**Small polar metabolites in mouse kidney extracted with a thiol-trapping buffer**

Kidneys from C57BL/6 mice were cut into small pieces and homogenised in cold methanol and ammonium acetate containing ascorbate and Ellman's reagent (DTNB). The reagent reacts with free thiols, which limits their oxidation during extraction. Polar metabolites were measured by HILIC LC-MS as part of a methods study on detecting redox-sensitive metabolites.

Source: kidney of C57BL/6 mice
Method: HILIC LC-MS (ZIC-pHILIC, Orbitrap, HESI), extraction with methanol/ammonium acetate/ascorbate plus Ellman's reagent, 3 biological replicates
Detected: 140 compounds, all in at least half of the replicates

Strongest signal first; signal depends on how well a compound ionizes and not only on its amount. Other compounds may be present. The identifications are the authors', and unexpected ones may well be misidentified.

Glycerophosphocholine; Betaine; Carnitine; Creatine; Phosphocholine; Hypoxanthine; CAR 2:0; Adenosine; Nicotinamide; Taurine; Lactic acid; Glutamic acid; Glutamine; Arginine; Guanidoacetic acid; Inosine; 2-Hydroxyglutaric acid; Histidine; myo-Inositol; NAD+; Xanthine; Proline; CAR 4:0; S-Adenosylmethionine.
Itaconic acid; Malic acid; Aspartic acid; AMP; Choline; Adenine; Sorbitol; Glyceric acid; Alanine; CAR 3:0; Glutathione; Creatinine; Methionine; Anserine; Phosphoethanolamine; IMP; S-Adenosylhomocysteine; Carnosine; Tyrosine; 2-Aminoadipic acid; Lysine; Succinic acid; Leucine; Uric acid.
Tryptophan; Valine; CAR 5:0; Citrulline; Isoleucine; Palmitic acid; Glycerol 3-phosphate; Citric acid; Phenylalanine; Guanosine; GABA; Threonine; UDP-N-acetylglucosamine; ADP; Fumaric acid; UDP-hexose; NADH; Uracil; NADP+; Guanine; GMP; Ornithine; Argininosuccinic acid; Glycine.
Dimethylglycine; 3-Ureidopropionic acid; Pipecolic acid; Glutathione disulfide; cis-Aconitic acid; Methionine sulfoxide; N-Acetylglutamine; N-Acetyllysine; UMP; 3-Phosphoglyceric acid; Homocitrulline; Cystine; Asparagine; Serine; 3-Hydroxybutyric acid; beta-Alanine; Saccharopine; Urocanic acid; gamma-Glutamylalanine; Cytidine; Orotic acid; Pyridoxal; ATP; Acetoacetic acid.
Acetyl-CoA; Hydroxyproline or 5-Aminolevulinic acid; dTTP; Phosphocreatine; 2-Oxobutyric acid; 4-Aminobenzoic acid; Pseudouridine; Sedoheptulose 7-phosphate; Glucose 6-phosphate; Uridine; Xanthosine; N-Acetylserine; Hypotaurine; Kynurenic acid; Fructose 1,6-bisphosphate; Allantoin; Fructose 6-phosphate or Glucose 1-phosphate; N-Acetylphenylalanine; NADPH; 5'-Methylthioadenosine; 3-Hydroxyisobutyric acid; Phosphoenolpyruvic acid; CMP; GDP.
Ribose 5-phosphate or Ribulose 5-phosphate or 3-Methyllysine; Ribose 1-phosphate; Cytosine; UDP; cAMP; N-Formylmethionine; Deoxycytidine; Phenylacetylglutamine; DHAP; Kynurenine; N-Acetylaspartic acid; AICAR; N-Acetylmethionine; N-Acetylornithine: seen in 2 of 3; Thymidine; S-Methylcysteine; 6-Phosphogluconic acid; UTP; Thiamine; CDP.

Glycerophosphocholine dominates, followed by betaine. Myo-inositol and sorbitol are also present, and together with betaine and glycerophosphocholine these are classic organic osmolytes that protect renal medullary cells from high salt and urea. Guanidinoacetic acid is notable, which fits the kidney's role in the first step of creatine synthesis.